== Clostridioides difficile Ethanolamine ammonia-lyase small subunit (eutC) ==

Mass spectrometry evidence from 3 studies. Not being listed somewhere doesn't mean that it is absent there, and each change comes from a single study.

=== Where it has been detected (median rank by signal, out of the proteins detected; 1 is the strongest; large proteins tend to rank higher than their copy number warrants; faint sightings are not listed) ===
- spores | #320 of 1100 (1 study)
- cultured cells | #720 of 1600 (1 study)

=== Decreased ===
- spores vs vegetative cells — spores of Clostridioides difficile 630 vs vegetative cells of Clostridioides difficile 630 grown in culture — 20× (n=3)